## Candida albicans UTP15 SnoRNA-binding rRNA-processing protein

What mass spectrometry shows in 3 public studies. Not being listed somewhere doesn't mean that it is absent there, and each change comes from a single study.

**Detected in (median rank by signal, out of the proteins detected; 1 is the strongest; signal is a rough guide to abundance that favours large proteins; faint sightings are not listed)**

- cultured cells; #1700 of 3800 (2 studies, 1600 to 1700)
- bone marrow-derived macrophages (Mus musculus with Candida albicans); #5200 of 9300 (1 study)

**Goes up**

- Spider medium vs YNB minimal medium [Candida albicans SC5314 cells]: 2.3x (n=4)